# Proteins released into culture medium by intact adult Brugia malayi worms during mock incubation

Adult male and female Brugia malayi, a filarial nematode that causes human lymphatic filariasis, were kept in culture medium and then incubated for 30 minutes at 37 °C without enzyme. This was the negative control for a treatment with bacterial phosphatidylinositol-specific phospholipase C, which cuts glycophosphatidylinositol (GPI) anchors and releases anchored proteins. The medium therefore holds whatever the worms shed or secrete from exposed surfaces, including the mouth, vulva and rectum as well as the cuticle. The worms carry an obligate Wolbachia endosymbiont, so bacterial proteins can also appear.

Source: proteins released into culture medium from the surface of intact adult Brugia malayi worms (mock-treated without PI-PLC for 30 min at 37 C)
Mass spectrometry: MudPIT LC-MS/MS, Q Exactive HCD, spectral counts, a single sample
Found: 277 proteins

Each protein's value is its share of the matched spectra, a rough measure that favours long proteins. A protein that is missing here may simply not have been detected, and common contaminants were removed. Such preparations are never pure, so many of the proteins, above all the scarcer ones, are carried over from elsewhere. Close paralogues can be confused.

| gene | protein name | matched species | amount (%) |
| --- | --- | --- | --- |
| WBGene00234141 | triosephosphate isomerase, putative |  | 5.1 |
| WBGene00233914 |  |  | 4.1 |
| WBGene00226345 |  |  | 3.5 |
| WBGene00227646 |  |  | 2.4 |
| WBGene00225766 | Gamma-glutamyltranspeptidase family protein |  | 2.3 |
| WBGene00223407 | BM20, putative |  | 2.2 |
| WBGene00223872 |  |  | 2 |
| WBGene00225960 |  |  | 1.8 |
| WBGene00234226 | enolase, putative |  | 1.7 |
| WBGene00224538 | galectin, putative |  | 1.7 |
| WBGene00222412 |  |  | 1.6 |
| Bm10410 | Bm10410 | Brugia malayi | 1.5 |
| WBGene00226033 | Variant SH3 domain containing protein |  | 1.4 |
| WBGene00222262 |  |  | 1.4 |
| Bm1_28435 | Macrophage migration inhibitory factor homolog | Brugia malayi | 1.3 |
| WBGene00224520 | 14-3-3-like protein 2, putative |  | 1.3 |
| WBGene00223487 |  |  | 1.2 |
| WBGene00225841 | fructose-bisphosphate aldolase 1, putative |  | 1.2 |
| WBGene00230077 | leucyl aminopeptidase, putative |  | 1.2 |
| WBGene00223600 |  |  | 1.1 |
| WBGene00233924 | Hypothetical 86.9 kDa protein C30C11.4 in chromosome III, putative |  | 1.1 |
| WBGene00224213 | OV-16 antigen precursor, putative |  | 1 |
| WBGene00223871 | Core-2\/I-Branching enzyme family protein |  | 1 |
| WBGene00230403 | Bm10142 | Brugia malayi | 1 |
| Bm13727 | Superoxide dismutase [Cu-Zn] | Brugia malayi | 0.96 |
| WBGene00233578 | 2,3-bisphosphoglycerate-independent phosphoglycerate mutase, putative |  | 0.91 |
| WBGene00221836 |  |  | 0.86 |
| WBGene00223902 | PHD-finger family protein |  | 0.86 |
| WBGene00234109 | Rab GDP dissociation inhibitor alpha, putative |  | 0.84 |
| WBGene00225962 |  |  | 0.83 |
| WBGene00225805 | actin, putative |  | 0.79 |
| WBGene00224408 | Malate dehydrogenase, cytoplasmic, putative |  | 0.78 |
| WBGene00223851 | Pyruvate kinase, M2 isozyme, putative |  | 0.74 |
| WBGene00228588 |  |  | 0.74 |
| WBGene00224972 |  |  | 0.73 |
| WBGene00234241 | Transaldolase, putative |  | 0.72 |
| WBGene00226480 | Immunoglobulin I-set domain containing protein |  | 0.71 |
| WBGene00224220 |  |  | 0.68 |
| WBGene00231732 |  |  | 0.65 |
| WBGene00234100 | Phosphoglycerate kinase, putative |  | 0.64 |
| WBGene00230930 |  |  | 0.64 |
| WBGene00233922 | Heat shock 70 kDa protein C precursor, putative | Brugia malayi | 0.63 |
| WBGene00233997 | transketolase, putative |  | 0.63 |
| WBGene00234137 | inorganic pyrophosphatase, putative |  | 0.61 |
| Bm10443 | Bm10443 | Brugia malayi | 0.6 |
| WBGene00222428 |  |  | 0.57 |
| WBGene00230267 |  |  | 0.56 |
| Bm14250 | Bm14250 | Brugia malayi | 0.55 |
| WBGene00224889 | ubiquitin, putative |  | 0.55 |
| WBGene00230892 | recombinant antigen R1, identical |  | 0.54 |
| WBGene00234207 |  |  | 0.53 |
| WBGene00230026 | SH2 domain containing protein |  | 0.53 |
| WBGene00234054 | insulin-degrading enzyme, putative | Brugia malayi | 0.52 |
| WBGene00227379 |  |  | 0.52 |
| WBGene00222065 | DJ-1 family protein |  | 0.49 |
| WBGene00226528 | galectin, putative |  | 0.49 |
| WBGene00231118 |  |  | 0.48 |
| WBGene00223985 | FKBP-type peptidyl-prolyl cis-trans isomerase-59, BmFKBP59 |  | 0.48 |
| WBGene00222389 | conserved hypothetical protein |  | 0.47 |
| Bm10387 | Bm10387 | Brugia malayi | 0.46 |
| WBGene00222771 | thioredoxin, putative |  | 0.45 |
| WBGene00226095 |  |  | 0.45 |
| WP_011256993.1 | conjugal transfer protein TraH | Wolbachia endosymbiont | 0.45 |
| Bm18019 | Uncharacterized protein | Brugia malayi | 0.44 |
| Bm14109 | Bm14109 | Brugia malayi | 0.43 |
| WBGene00229393 | oxidoreductase, aldo\/keto reductase family protein |  | 0.42 |
| WBGene00224970 |  |  | 0.42 |
| WBGene00222999 | Probable 26S proteasome non-ATPase regulatory subunit 9, putative |  | 0.41 |
| WBGene00222106 | proline oxidase, mitochondrial precursor, putative |  | 0.41 |
| WBGene00224128 | heavy chain, unconventional myosin protein 2, isoform a, putative |  | 0.4 |
| WBGene00221312 |  |  | 0.4 |
| WBGene00223071 |  |  | 0.38 |
| WBGene00231083 |  |  | 0.38 |
| WBGene00233940 |  |  | 0.38 |
| WBGene00223910 | 24 kDa secreted protein, putative |  | 0.37 |
| WBGene00220555 |  |  | 0.37 |
| Bm17727 | Uncharacterized protein | Brugia malayi | 0.37 |
| WBGene00233994 | translation elongation factor aEF-2, putative |  | 0.37 |
| WBGene00225497 | RNA-binding protein, putative |  | 0.36 |
| WBGene00225062 | Fibronectin type III domain containing protein |  | 0.36 |
| WBGene00224470 | Hypothetical FAD-dependent oxidoreductase YEL047C, putative |  | 0.36 |
| WBGene00227784 |  |  | 0.36 |
| Bm10819 | Bm10819 | Brugia malayi | 0.35 |
| WBGene00222353 | Immunoglobulin I-set domain containing protein |  | 0.35 |
| WBGene00227900 |  |  | 0.34 |
| Bm11557 | superoxide dismutase | Brugia malayi | 0.34 |
| WBGene00230482 | Pyruvate kinase, muscle isozyme, putative |  | 0.33 |
| WBGene00224564 | trypsin inhibitor, putative |  | 0.33 |
| WBGene00223328 | nucleosome assembly protein 1, putative |  | 0.32 |
| WBGene00224099 | PQQ enzyme repeat family protein |  | 0.32 |
| Bm10409 | Bm10409 | Brugia malayi | 0.32 |
| WBGene00230488 | conserved hypothetical protein |  | 0.31 |
| WBGene00228755 | UNC-52\/Perlecan, putative |  | 0.31 |
| WBGene00223218 | major sperm protein, putative |  | 0.3 |
| WBGene00225675 |  |  | 0.3 |
| WBGene00224794 | OV39 antigen (Fragment)-like |  | 0.3 |
| WBGene00222151 |  |  | 0.29 |
| WBGene00233064 | Papain family cysteine protease containing protein |  | 0.29 |
| WBGene00226192 | carbohydrate phosphorylase, putative |  | 0.29 |
| WBGene00234047 |  |  | 0.29 |
| WBGene00230955 | EF hand family protein | Brugia malayi | 0.29 |
| WBGene00222776 |  |  | 0.27 |
| WBGene00224490 | Peptidase family M1 containing protein |  | 0.27 |
| Bm18085 | Sulfhydryl oxidase | Brugia malayi | 0.27 |
| WBGene00234228 | adenylosuccinate lyase, putative |  | 0.27 |
| WBGene00234053 | Type III restriction enzyme, res subunit family protein | Brugia malayi | 0.27 |
| WBGene00230868 | T-cell receptor beta chain ANA 11, putative | Brugia malayi | 0.25 |
| Bm10502 | Bm10502 | Brugia malayi | 0.25 |
| WBGene00225789 | 1,4-alpha-glucan branching enzyme, putative |  | 0.25 |
| WBGene00222948 | Beta-ketoacyl synthase, N-terminal domain containing protein |  | 0.25 |
| WBGene00224891 | transglutaminase, putative |  | 0.25 |
| WBGene00223367 | Nematode cuticle collagen N-terminal domain containing protein |  | 0.24 |
| WBGene00228439 | MSP domain protein with Glu-rich domain |  | 0.24 |
| Bm10270 | Unconventional prefoldin RPB5 interactor | Brugia malayi | 0.24 |
| WBGene00225490 |  |  | 0.24 |
| WBGene00233996 | U5 snRNP-associated 102 kDa protein, putative |  | 0.23 |
| WBGene00225577 | TPR Domain |  | 0.23 |
| Bm12956 | Bm12956 | Brugia malayi | 0.22 |
| WBGene00231041 | Transthyretin-like family protein |  | 0.22 |
| WBGene00221090 |  |  | 0.21 |
| Bm12613 | Bm12613 | Brugia malayi | 0.21 |
| WBGene00232900 | ARID\/BRIGHT DNA binding domain containing protein |  | 0.21 |
| WBGene00231316 | Protein C20orf72 homolog, putative | Brugia malayi | 0.2 |
| Bm1_50695 | Adenylosuccinate synthetase | Brugia malayi | 0.19 |
| WBGene00223255 | Proteasome subunit alpha type 1, putative |  | 0.19 |
| WBGene00229185 |  |  | 0.19 |
| WBGene00227638 | Hypothetical 19.4 kDa protein ZC395.10 in chromosome III, putative |  | 0.19 |
| WBGene00231406 |  |  | 0.19 |
| Bm11073 | Uncharacterized protein | Brugia malayi | 0.19 |
| WBGene00229798 |  |  | 0.19 |
| WBGene00233060 | Papain family cysteine protease containing protein |  | 0.18 |
| Bm10420 | Uncharacterized protein | Brugia malayi | 0.18 |
| WBGene00234107 | Ubiquitin carboxyl-terminal hydrolase, family 1 protein | Brugia malayi | 0.18 |
| Bm10965 | Coiled-coil domain-containing protein 22 homolog | Brugia malayi | 0.17 |
| WBGene00231447 |  |  | 0.17 |
| WBGene00234156 | Translationally controlled tumor protein, putative |  | 0.17 |
| WBGene00227404 | cyclophilin-type peptidyl-prolyl cis-trans isomerase-2, Bmcyp-2 |  | 0.16 |
| WBGene00269278 |  |  | 0.15 |
| WBGene00229313 |  |  | 0.15 |
| WBGene00223079 |  |  | 0.15 |
| WBGene00234007 | phosphoglucomutase, putative | Brugia malayi | 0.15 |
| WBGene00224877 | T-cell receptor beta chain ANA 11, putative |  | 0.15 |
| WBGene00231042 | Transthyretin-like family protein |  | 0.14 |
| Bm13964 | 6-phosphogluconate dehydrogenase, decarboxylating | Brugia malayi | 0.14 |
| WBGene00234063 |  |  | 0.14 |
| WBGene00234177 | Pre-mRNA splicing factor PRP8, putative |  | 0.14 |
| WBGene00227686 |  |  | 0.14 |
| WBGene00229621 | collagen, putative |  | 0.14 |
| WBGene00229394 | calcyclin binding protein-like |  | 0.13 |
| WBGene00221977 |  |  | 0.13 |
| WBGene00228785 | actin 2, putative |  | 0.13 |
| WBGene00223855 |  |  | 0.13 |
| WBGene00225459 |  |  | 0.13 |
| WBGene00222707 |  |  | 0.13 |
| WBGene00224540 | Nuclear movement protein |  | 0.13 |
| WBGene00231526 | CAP-Gly domain containing protein | Brugia malayi | 0.12 |
| WBGene00227716 | Aminopeptidase ZK353.6 in chromosome III, putative |  | 0.12 |
| Bm18072 | IgGFc-binding protein N-terminal domain-containing protein | Brugia malayi | 0.12 |
| WBGene00225728 |  |  | 0.12 |
| WBGene00224672 | major sperm protein 3, putative |  | 0.12 |
| WBGene00228921 | ShTK domain containing protein |  | 0.12 |
| WBGene00234041 | cyclophilin-type peptidyl-prolyl cis-trans isomerase-15, Bmcyp-5 | Brugia malayi | 0.12 |
| WBGene00221974 |  |  | 0.12 |
| WBGene00224015 | cathepsin Z-like cysteine proteinase, putative |  | 0.11 |
| WBGene00228202 | ShTK domain containing protein |  | 0.11 |
| WBGene00234042 | Histidine-rich glycoprotein precursor, putative |  | 0.11 |
| WBGene00222918 | P40, putative |  | 0.11 |
| WBGene00234275 | adenylate kinase isoenzyme 1, putative | Brugia malayi | 0.11 |
| Bm17430 | Uncharacterized protein | Brugia malayi | 0.099 |
| WBGene00224545 | Troponin T, putative |  | 0.099 |
| WBGene00223471 | small heat shock protein - nematode, putative |  | 0.099 |
| WBGene00225456 | elongation factor 1-alpha (EF-1-alpha), putative |  | 0.099 |
| WBGene00223999 |  |  | 0.099 |
| WBGene00226947 |  |  | 0.099 |
| WBGene00226162 |  |  | 0.093 |
| WBGene00223517 | cytoplasmic intermediate filament protein, putative |  | 0.093 |
| WBGene00225897 | orotate phosphoribosyltransferase family protein |  | 0.093 |
| WBGene00224105 | Transthyretin-like family protein |  | 0.093 |
| WBGene00230639 | Chloride intracellular channel exc-4 (Excretory canal abnormal protein4), putative |  | 0.093 |
| WBGene00225347 | actin 1, putative |  | 0.087 |
| WBGene00228763 |  |  | 0.087 |
| WBGene00224296 | aldehyde dehydrogenase, putative |  | 0.087 |
| WBGene00233956 |  |  | 0.087 |
| WBGene00227909 | Galactoside-binding lectin family protein |  | 0.081 |
| WBGene00227699 | MFP2, putative |  | 0.081 |
| WBGene00224905 | fumarase, putative |  | 0.081 |
| WBGene00225406 | glutathione synthetase family protein |  | 0.081 |
| WBGene00233934 | proteasome subunit alpha type 2, putative |  | 0.081 |
| WBGene00268616 |  |  | 0.081 |
| WBGene00229189 |  |  | 0.081 |
| WBGene00227198 | P40, putative |  | 0.081 |
| WBGene00224427 | arginine kinase, putative |  | 0.081 |
| WBGene00222255 | valosin containing protein, putative |  | 0.081 |
| WBGene00223009 |  |  | 0.081 |
| WBGene00222233 | EGF-like domain containing protein |  | 0.074 |
| Bm17719 | Uncharacterized protein | Brugia malayi | 0.074 |
| WBGene00227544 | proteasome subunit alpha type 4, putative |  | 0.074 |
| WBGene00224566 |  |  | 0.068 |
| WBGene00222922 | Mediator complex subunit rgr-1, putative |  | 0.068 |
| WBGene00227825 | immunogenic protein 3, putative |  | 0.068 |
| WBGene00226673 | calreticulin precursor, putative |  | 0.068 |
| WBGene00234167 |  |  | 0.068 |
| WBGene00230507 | ML domain containing protein |  | 0.068 |
| WBGene00225020 | haloacid dehalogenase-like hydrolase family protein |  | 0.068 |
| WBGene00268837 |  |  | 0.062 |
| WBGene00225798 | Amino acid permease family protein |  | 0.062 |
| WBGene00221009 | cathepsin L-like cysteine proteinase, identical |  | 0.062 |
| WBGene00224644 |  |  | 0.062 |
| WBGene00226053 | Glycosyl hydrolase family 20, catalytic domain containing protein |  | 0.056 |
| WBGene00223635 |  |  | 0.056 |
| WBGene00229485 | Chain A, Solution Structure Of Mouse Putative 42-9-9 Protein, putative |  | 0.056 |
| WBGene00229298 | prolyl oligopeptidase family protein |  | 0.056 |
| WBGene00223077 | Sars1 protein, putative |  | 0.056 |
| Bm17541 | Saposin B-type domain-containing protein | Brugia malayi | 0.056 |
| WBGene00223225 |  |  | 0.056 |
| WBGene00228327 |  |  | 0.056 |
| WBGene00223063 | ShTK domain containing protein |  | 0.05 |
| WBGene00225569 |  |  | 0.05 |
| WBGene00220891 |  |  | 0.05 |
| WBGene00222652 |  |  | 0.05 |
| WBGene00228418 | ShTK domain containing protein |  | 0.05 |
| Bm17992 | C6 domain-containing protein | Brugia malayi | 0.05 |
| WBGene00230265 |  |  | 0.05 |
| WBGene00234198 | nuclear transport factor 2 (NTF-2), putative |  | 0.05 |
| WBGene00234070 | rRNA methyltransferase, putative | Brugia malayi | 0.05 |
| Bm13778 | Superoxide dismutase | Brugia malayi | 0.05 |
| WBGene00227821 | oxidoreductase, zinc-binding dehydrogenase family protein |  | 0.05 |
| WBGene00229312 |  |  | 0.05 |
| WBGene00229211 |  |  | 0.05 |
| WBGene00225350 | EF hand family protein |  | 0.05 |
| WBGene00222349 | p27, putative |  | 0.05 |
| WBGene00228623 | Sugar transporter family protein |  | 0.05 |
| WBGene00233921 |  |  | 0.043 |
| WBGene00233936 |  |  | 0.043 |
| WBGene00226800 | Phosphoglucomutase\/phosphomannomutase, C-terminal domain containing protein |  | 0.043 |
| WBGene00234224 | UDP-glucose pyrophosphorylase, putative | Brugia malayi | 0.043 |
| WBGene00224150 | glutamate--cysteine ligase, putative |  | 0.043 |
| WBGene00226417 | proliferating cell nuclear antigen (PCNA), putative |  | 0.043 |
| WBGene00233930 |  |  | 0.043 |
| WBGene00233957 | eukaryotic initiation factor 4A, putative | Brugia malayi | 0.043 |
| Bm17550 | Uncharacterized protein | Brugia malayi | 0.043 |
| Bm17575 | N-acyl-aliphatic-L-amino acid amidohydrolase | Brugia malayi | 0.043 |
| WBGene00232592 | Bm12331 | Brugia malayi | 0.043 |
| WBGene00226114 | Leucine Rich Repeat family protein |  | 0.043 |
| WBGene00269368 |  |  | 0.043 |
| WBGene00229344 | lactoylglutathione lyase, putative |  | 0.043 |
| WBGene00226872 | S-phase kinase-associated protein SKR-1 , putative |  | 0.043 |
| WBGene00222079 | Barrier-to-autointegration factor 1, putative |  | 0.037 |
| WBGene00224718 | TB2\/DP1, HVA22 family protein |  | 0.037 |
| WBGene00226678 |  |  | 0.037 |
| WBGene00234147 |  |  | 0.037 |
| WBGene00226034 | MSP domain protein |  | 0.037 |
| WBGene00224994 | beta-tubulin, identical |  | 0.037 |
| WBGene00231000 | Endochitinase, putative |  | 0.037 |
| WBGene00226560 |  |  | 0.037 |
| WBGene00222551 |  |  | 0.037 |
| Bm17729 | Uncharacterized protein | Brugia malayi | 0.031 |
| Bm17728 | Uncharacterized protein | Brugia malayi | 0.031 |
| WBGene00223753 | aspartic protease BmAsp-1, identical |  | 0.031 |
| WBGene00233928 |  |  | 0.031 |
| WBGene00226677 | EGF-like domain containing protein |  | 0.031 |
| WBGene00226459 | phosphoenolpyruvate carboxykinase |  | 0.031 |
| WBGene00227677 |  |  | 0.031 |
| WBGene00222637 |  |  | 0.031 |
| WBGene00227507 | Tropomyosin family protein |  | 0.031 |
| WBGene00224373 | histone H4, putative |  | 0.031 |
| WBGene00230620 | Hypothetical RNA-binding protein T28D9.2 in chromosome II, putative |  | 0.025 |
| Bm17282 | Uncharacterized protein | Brugia malayi | 0.025 |
| WBGene00224822 | Variant SH3 domain containing protein |  | 0.025 |
| Bm17749 | Uncharacterized protein | Brugia malayi | 0.025 |
| Bm1_44725 | GTP-binding nuclear protein Ran | Brugia malayi | 0.025 |
| WBGene00229889 |  |  | 0.025 |
| WBGene00233970 | T-complex protein 1, gamma subunit, putative |  | 0.019 |
| WBGene00231170 | cyanate hydratase family protein | Brugia malayi | 0.019 |
| WBGene00225162 | haloacid dehalogenase-like hydrolase domain containing 2, putative |  | 0.019 |
| Bm10265 | Uncharacterized protein | Brugia malayi | 0.019 |
| WBGene00222945 | Hypothetical UPF0205 protein C40H1.5 in chromosome III precursor, putative |  | 0.019 |

Glycolytic enzymes such as triosephosphate isomerase, enolase and aldolase rank near the top. Alongside them are proteins long reported among filarial excretory-secretory products, including galectin, macrophage migration inhibitory factor homolog, Cu-Zn superoxide dismutase, leucyl aminopeptidase and the OV-16 antigen. Cytoplasmic proteins such as actin, 14-3-3 and ubiquitin suggest that some material comes from damaged or leaking tissue and not only from active secretion.